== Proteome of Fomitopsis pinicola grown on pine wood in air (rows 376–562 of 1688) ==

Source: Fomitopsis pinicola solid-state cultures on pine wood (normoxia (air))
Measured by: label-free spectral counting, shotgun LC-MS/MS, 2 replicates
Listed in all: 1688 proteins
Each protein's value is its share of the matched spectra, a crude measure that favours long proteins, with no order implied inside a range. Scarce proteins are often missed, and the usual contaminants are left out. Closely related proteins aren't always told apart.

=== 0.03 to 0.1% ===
symbol	protein_id	name
ADK1	S8EQC0	Adenylate kinase
FOMPIDRAFT_1013814	S8G408	Peptidyl-prolyl cis-trans isomerase
FOMPIDRAFT_1015072	S8FX12	cAMP-dependent protein kinase regulatory subunit
FOMPIDRAFT_1015216	S8FWU0	(2E,6E)-farnesyl diphosphate synthase
FOMPIDRAFT_1019944	S8EYE5	Nucleoporin Nup186/Nup192/Nup205
FOMPIDRAFT_1021105	S8G738	AMP-dependent synthetase/ligase domain-containing protein
FOMPIDRAFT_1021314	S8EMV2	Iron-sulfur clusters transporter ATM1, mitochondrial
FOMPIDRAFT_1021375	S8G5U6	Tubulin beta chain
FOMPIDRAFT_1021433	S8ESB8	Protein transport protein SEC31
FOMPIDRAFT_1021463	S8G4B0	Prohibitin
FOMPIDRAFT_1021646	S8FUH0	non-specific serine/threonine protein kinase
FOMPIDRAFT_1021662	S8EPB6	40S ribosomal protein S14
FOMPIDRAFT_1021827	S8EHH8	Autophagy-related protein 3
FOMPIDRAFT_1021898	S8EGB5	Prohibitin
FOMPIDRAFT_1021913	S8EGJ3	fumarate hydratase
FOMPIDRAFT_1021952	S8ELT9	Aspartate aminotransferase
FOMPIDRAFT_1021970	S8G1W8	Ribosomal protein L15
FOMPIDRAFT_1021997	S8EJF2	Small ribosomal subunit protein uS17 N-terminal domain-containing protein
FOMPIDRAFT_1022053	S8FRK2	Ribosomal protein S9
FOMPIDRAFT_1022091	S8EKQ7	K Homology domain-containing protein
FOMPIDRAFT_1022172	S8G197	Tryptophan synthase
FOMPIDRAFT_1022267	S8FR41	Dolichyl-diphosphooligosaccharide--protein glycosyltransferase subunit 1
FOMPIDRAFT_1022334	S8EKF3	protein disulfide-isomerase
FOMPIDRAFT_1022395	S8FQ71	T6SS Phospholipase effector Tle1-like catalytic domain-containing protein
FOMPIDRAFT_1022465	S8EH06	Aldehyde dehydrogenase domain-containing protein
FOMPIDRAFT_1022483	S8FY32	Phosphotransferase
FOMPIDRAFT_1022551	S8FPQ4	Aspergillopepsin
FOMPIDRAFT_1022554	S8FYH9	ATP synthase subunit gamma, mitochondrial
FOMPIDRAFT_1022685	S8FND5	Proteasome subunit alpha type
FOMPIDRAFT_1022753	S8FWH4	RRM domain-containing protein
FOMPIDRAFT_1023064	S8E9Z2	Cytochrome P450
FOMPIDRAFT_1023309	S8FJ27	26S proteasome regulatory subunit 4 homolog
FOMPIDRAFT_1023367	S8EDJ6	Uncharacterized protein
FOMPIDRAFT_1023447	S8ED48	Squalene synthase
FOMPIDRAFT_1023472	S8E8E7	alanine--glyoxylate transaminase
FOMPIDRAFT_1023482	S8FHP1	Terpene cyclase/mutase family member
FOMPIDRAFT_1023591	S8EC97	Ribosomal protein
FOMPIDRAFT_1023632	S8E7K4	AP-1 complex subunit gamma
FOMPIDRAFT_1023889	S8FP44	eRF1/Pelota-like N-terminal domain-containing protein
FOMPIDRAFT_1023922	S8FPC6	PUM-HD domain-containing protein
FOMPIDRAFT_1023969	S8FFL0	Small GTPase-binding protein
FOMPIDRAFT_1024012	S8FNI3	Ribosomal protein S13
FOMPIDRAFT_1024034	S8E491	Glycogen [starch] synthase
FOMPIDRAFT_1024274	S8E3R2	Ribosomal eL28/Mak16 domain-containing protein
FOMPIDRAFT_1024352	S8E6X9	CBS-domain-containing protein
FOMPIDRAFT_1024375	S8FKV7	PCI domain-containing protein
FOMPIDRAFT_1024553	S8E5T7	Protein kinase domain-containing protein
FOMPIDRAFT_1024976	S8DWI5	Cofilin
FOMPIDRAFT_1025000	S8F7A8	DUF1692-domain-containing protein
FOMPIDRAFT_1025098	S8F6Q1	Importin-95
FOMPIDRAFT_1025127	S8E1H9	Mitochondrial carrier protein
FOMPIDRAFT_1025150	S8DVF7	acetylglutamate kinase
FOMPIDRAFT_1025219	S8DUP3	F-box domain-containing protein
FOMPIDRAFT_1025306	S8DVU6	ATP-dependent RNA helicase DBP2-A
FOMPIDRAFT_1025427	S8FCW0	Oxidoreductase AflY
FOMPIDRAFT_1025493	S8DYP4	NmrA-like domain-containing protein
FOMPIDRAFT_1025517	S8DS81	alpha,alpha-trehalose-phosphate synthase (UDP-forming)
FOMPIDRAFT_1025584	S8F268	Proteasome subunit alpha type
FOMPIDRAFT_1025652	S8DQW8	Importin N-terminal domain-containing protein
FOMPIDRAFT_1026099	S8DQ07	TauD/TfdA-like domain-containing protein
FOMPIDRAFT_1026254	S8EXJ8	NADP-dependent oxidoreductase domain-containing protein
FOMPIDRAFT_1026319	S8DKM7	Fimbrin
FOMPIDRAFT_1026546	S8F3B0	Probable enoyl-CoA hydratase, mitochondrial
FOMPIDRAFT_1026549	S8DIL0	Large ribosomal subunit protein uL15/eL18 domain-containing protein
FOMPIDRAFT_1027415	S8G4S6	Uncharacterized protein
FOMPIDRAFT_1028059	S8EJ84	3-ketoacyl-CoA thiolase
FOMPIDRAFT_1028122	S8EGY6	D-serine dehydratase
FOMPIDRAFT_1028181	S8EHZ1	Alpha/beta hydrolase fold-3 domain-containing protein
FOMPIDRAFT_1028210	S8EI22	60S ribosomal protein L13
FOMPIDRAFT_1029428	S8EBT4	Histone H2B
FOMPIDRAFT_1030038	S8E7N8	FAD dependent oxidoreductase domain-containing protein
FOMPIDRAFT_1030078	S8E905	Serine/threonine-protein kinase TOR
FOMPIDRAFT_1030925	S8FM91	Dienelactone hydrolase domain-containing protein
FOMPIDRAFT_1030957	S8E284	Mitochondrial carrier
FOMPIDRAFT_1031130	S8E2L3	RRM domain-containing protein
FOMPIDRAFT_1031947	S8FGM9	Cyclohydrolase
FOMPIDRAFT_1031964	S8E2D5	Glucosamine-6-phosphate isomerase
FOMPIDRAFT_1032342	S8DV93	3-beta hydroxysteroid dehydrogenase/isomerase domain-containing protein
FOMPIDRAFT_1032485	S8DSR7	Uncharacterized protein
FOMPIDRAFT_1035256	S8FZQ2	GST N-terminal domain-containing protein
FOMPIDRAFT_1035595	S8EE70	Transcription elongation factor SPT5
FOMPIDRAFT_1036341	S8E9Z5	3-isopropylmalate dehydratase
FOMPIDRAFT_1037743	S8E389	Importin N-terminal domain-containing protein
FOMPIDRAFT_1038034	S8E0D1	Phospholipase A-2-activating protein
FOMPIDRAFT_1040339	S8FQL4	RNA-binding domain-containing protein
FOMPIDRAFT_1042770	S8E380	Pyridoxamine 5'-phosphate oxidase Alr4036 family FMN-binding domain-containing protein
FOMPIDRAFT_1044483	S8FY28	NADP-dependent oxidoreductase domain-containing protein
FOMPIDRAFT_1044546	S8ELY4	Glutamate synthase
FOMPIDRAFT_1044595	S8EPS7	Citrate synthase
FOMPIDRAFT_1047412	S8FP46	Ribosomal protein L35Ae
FOMPIDRAFT_1050052	S8E4B0	Cytochrome P450
FOMPIDRAFT_1051110	S8FKN9	Uncharacterized protein
FOMPIDRAFT_1051572	S8FIZ1	Cyclase
FOMPIDRAFT_1051823	S8E3S0	Nuclear pore protein
FOMPIDRAFT_1051844	S8FI71	Signal recognition particle subunit SRP68
FOMPIDRAFT_1053909	S8DX76	Phospholipase
FOMPIDRAFT_1054845	S8EYW1	NADP-dependent oxidoreductase domain-containing protein
FOMPIDRAFT_1055749	S8F429	Aldehyde dehydrogenase
FOMPIDRAFT_1059574	S8EB64	General negative regulator of transcription subunit 1
FOMPIDRAFT_1059777	S8FIT0	Cytochrome b5 heme-binding domain-containing protein
FOMPIDRAFT_1060049	S8E8F7	Phosphomannomutase
FOMPIDRAFT_1060413	S8EB10	Vesicle tethering protein Uso1/P115-like head domain-containing protein
FOMPIDRAFT_1063503	S8EV26	Formamidase
FOMPIDRAFT_1111366	S8ESC6	tRNA ligase
FOMPIDRAFT_1111804	S8EIZ4	Piwi domain-containing protein
FOMPIDRAFT_1113583	S8EK27	Threonine dehydratase
FOMPIDRAFT_1113832	S8FSZ5	Vacuolar protein sorting-associated protein 13
FOMPIDRAFT_1116483	S8FPT0	Protein kinase domain-containing protein
FOMPIDRAFT_1116683	S8EF49	Pentulose kinase
FOMPIDRAFT_1116698	S8FY88	MIF4G domain-containing protein
FOMPIDRAFT_1116715	S8EJ12	Enoyl reductase (ER) domain-containing protein
FOMPIDRAFT_1117071	S8EDA4	Choline/carnitine acyltransferase domain-containing protein
FOMPIDRAFT_1117116	S8ED70	Actin-related protein 2
FOMPIDRAFT_1121978	S8E6J6	Uncharacterized protein
FOMPIDRAFT_1124906	S8E1R9	Succinate--CoA ligase
FOMPIDRAFT_1128358	S8E236	FACT complex subunit POB3
FOMPIDRAFT_1131187	S8DS52	beta-glucosidase
FOMPIDRAFT_1132135	S8DQM1	Uncharacterized protein
FOMPIDRAFT_1134789	S8DL27	Actin-like ATPase domain-containing protein
FOMPIDRAFT_1138891	S8ERQ4	Cytochrome b5 heme-binding domain-containing protein
FOMPIDRAFT_1140388	S8EHV4	Diphosphomevalonate decarboxylase
FOMPIDRAFT_1141460	S8G104	Importin N-terminal domain-containing protein
FOMPIDRAFT_1142261	S8EEF8	Coatomer subunit delta
FOMPIDRAFT_1142934	S8FXI3	Sec1-like protein
FOMPIDRAFT_1143829	S8EC61	FAD dependent oxidoreductase domain-containing protein
FOMPIDRAFT_1145026	S8FT33	Cystathionine beta-lyase
FOMPIDRAFT_1152995	S8EYH2	beta-galactosidase
FOMPIDRAFT_1154752	S8G7B9	KOW domain-containing protein
FOMPIDRAFT_1156177	S8EMH1	Enoyl reductase (ER) domain-containing protein
FOMPIDRAFT_1157441	S8EGT8	Glucose-6-phosphate 1-epimerase
FOMPIDRAFT_1158182	S8EG44	Cytochrome P450
FOMPIDRAFT_1161486	S8EEA9	Sphingomyelin phosphodiesterase
FOMPIDRAFT_1161651	S8FT61	Serine/threonine-protein phosphatase
FOMPIDRAFT_1162721	S8E7U4	mRNA decay factor PAT1 domain-containing protein
FOMPIDRAFT_1163429	S8FPE1	FACT complex subunit
FOMPIDRAFT_1166487	S8FG54	Serine hydroxymethyltransferase
FOMPIDRAFT_1168206	S8DXH0	Actin-like ATPase domain-containing protein
FOMPIDRAFT_1168664	S8DW16	DNA sliding clamp PCNA
FOMPIDRAFT_1169721	S8F6C6	Carrier domain-containing protein
FOMPIDRAFT_1170595	S8DKX1	Protein kinase domain-containing protein
FOMPIDRAFT_120251	S8FAK1	NAD-binding protein
FOMPIDRAFT_126100	S8EIM7	Actin-related protein 2/3 complex subunit
FOMPIDRAFT_128519	S8DUV8	60S ribosomal protein L31
FOMPIDRAFT_128521	S8FCY2	Class II aldolase/adducin N-terminal domain-containing protein
FOMPIDRAFT_129535	S8DSZ9	FAD/NAD-binding domain-containing protein
FOMPIDRAFT_129991	S8DQ91	Alpha-mannosidase
FOMPIDRAFT_140584	S8ECA7	DNA replication licensing factor MCM2
FOMPIDRAFT_141689	S8FA39	Uncharacterized protein
FOMPIDRAFT_142547	S8FBC7	FAD-binding domain-containing protein
FOMPIDRAFT_143114	S8EAA4	Mannosyltransferase
FOMPIDRAFT_146632	S8EU79	Clathrin adaptor mu subunit
FOMPIDRAFT_148205	S8ESX1	Sulfide:quinone oxidoreductase, mitochondrial
FOMPIDRAFT_148258	S8G6Z7	Proteasome subunit alpha type
FOMPIDRAFT_148297	S8EP12	Mannosyl-oligosaccharide glucosidase
FOMPIDRAFT_151478	S8FJK7	FAD/NAD-binding domain-containing protein
FOMPIDRAFT_152196	S8E679	Cytochrome P450 oxidoreductase OrdA-like protein
FOMPIDRAFT_152872	S8F8U5	DNA-directed RNA polymerase subunit
FOMPIDRAFT_154233	S8FST8	Dienelactone hydrolase domain-containing protein
FOMPIDRAFT_156081	S8EAV9	Mandelate racemase/muconate lactonizing enzyme C-terminal domain-containing protein
FOMPIDRAFT_156769	S8FB58	NAD-binding protein
FOMPIDRAFT_158748	S8DZD4	NAD-binding protein
FOMPIDRAFT_159569	S8DIF5	Small COPII coat GTPase SAR1
FOMPIDRAFT_160050	S8FEP9	26S proteasome regulatory subunit 8 homolog
FOMPIDRAFT_160092	S8FGC2	26S proteasome regulatory subunit RPN1
FOMPIDRAFT_161269	S8FX65	Glutathione S-transferase C-terminal-like protein
FOMPIDRAFT_161313	S8E5A6	NAD-binding protein
FOMPIDRAFT_161374	S8F277	Proteasome subunit alpha type
FOMPIDRAFT_162548	S8DLP8	Arp2/3 complex 34 kDa subunit
FOMPIDRAFT_162650	S8E5Z6	Endoplasmic reticulum Ca-transporting P-type ATPase
FOMPIDRAFT_33295	S8EQQ2	tyrosinase
FOMPIDRAFT_50734	S8EG10	ATP-grasp domain-containing protein
FOMPIDRAFT_50998	S8EFR9	SMP-30/Gluconolactonase/LRE-like region domain-containing protein
FOMPIDRAFT_59048	S8FIS7	ABC transporter domain-containing protein
FOMPIDRAFT_62407	S8DT25	phosphomevalonate kinase
FOMPIDRAFT_73511	S8EFH1	Isocitrate dehydrogenase
FOMPIDRAFT_75701	S8FDM6	NAD-binding protein
FOMPIDRAFT_76463	S8FUQ4	NAD-binding protein
FOMPIDRAFT_83615	S8E0Q3	FAD-binding PCMH-type domain-containing protein
FOMPIDRAFT_86503	S8FEM8	NAD-binding protein
FOMPIDRAFT_90942	S8FYJ2	FAD-binding PCMH-type domain-containing protein
FOMPIDRAFT_91510	S8F9I7	RRM domain-containing protein
FOMPIDRAFT_96051	S8G5T7	Oxidative stress survival Svf1-like protein
FOMPIDRAFT_97467	S8F070	FAD/NAD-binding domain-containing protein
FOMPIDRAFT_98264	S8DK41	Uncharacterized protein
FOMPIDRAFT_98858	S8EKM3	Nucleoporin
INT6	S8FJG6	Eukaryotic translation initiation factor 3 subunit E
SEY1	S8G2Q9	GB1/RHD3-type G domain-containing protein